## Caenorhabditis elegans Ulp1 protease family, C-terminal catalytic domain containing protein (CELE_Y94H6A.10)

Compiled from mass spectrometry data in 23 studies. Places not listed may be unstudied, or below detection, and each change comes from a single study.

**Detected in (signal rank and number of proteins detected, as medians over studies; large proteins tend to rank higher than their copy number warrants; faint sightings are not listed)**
- whole animal  no. 1000 of 4700 (4 studies, 390 to 1100)
- whole worm  no. 620 of 1400 (1 study)
- young adult  no. 1200 of 5200 (2 studies, 460 to 2000)
- dauer larva  no. 950 of 3100 (1 study)
- larva  no. 990 of 3300 (1 study)
- whole body  no. 1400 of 5100 (4 studies, 980 to 1600)
- intestine  no. 940 of 2100 (1 study)
- whole organism  no. 1400 of 4100 (6 studies, 980 to 2000)
- adult worm  no. 1000 of 2100 (1 study)
- gonad  no. 1200 of 2500 (1 study)

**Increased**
- day 6 vs day 0, wild type [insoluble protein aggregates from Caenorhabditis elegans]: 2.1x (n=3)
- added Sip1 vs no added chaperone [soluble fraction of lysate from non-synchronized hsp-17 deletion Caenorhabditis elegans heated at 37 °C]: 1.7x (n=4)
- day 5 vs day 1 of adulthood, wild type [whole adult C. elegans worms]: 2x (n=4)
- daf-2(e1370) vs wild type, both at day 15 of adulthood [whole adult C. elegans worms]: 1.8x (n=4)
- Pseudomonas aeruginosa PA14 infection vs E. coli OP50 in wild-type worms [whole adult Caenorhabditis elegans wild-type N2 worms]: 3x (n=5)
- cisplatin (300 ug/ml, 6 h) vs untreated [1-day-old adult Caenorhabditis elegans wild-type worms]: 1.5x (n=4)
- cisplatin (300 ug/ml, 6 h) vs untreated, in sek-1 mutants [1-day-old adult Caenorhabditis elegans sek-1 mutant worms]: 1.4x (n=4)

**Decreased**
- GCN1 mutant vs wild type, young [polysome fraction of Caenorhabditis elegans]: 3.4x (n=3)
- 200 µg/mL silica nanoparticles vs water mock control [whole 4-day-old adult Caenorhabditis elegans EG1285 unc-47p::GFP GABAergic reporter worms]: 1.8x (n=6)

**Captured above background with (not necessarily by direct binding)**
- UFD-3 TurboID pull-down vs no TurboID control [streptavidin pull-downs from Caenorhabditis elegans worms]: 3.6x (n=3)

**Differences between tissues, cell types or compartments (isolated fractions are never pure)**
- gonad vs intestine, tissue pooled from five worms [Caenorhabditis elegans]: 1.8x lower (n=4)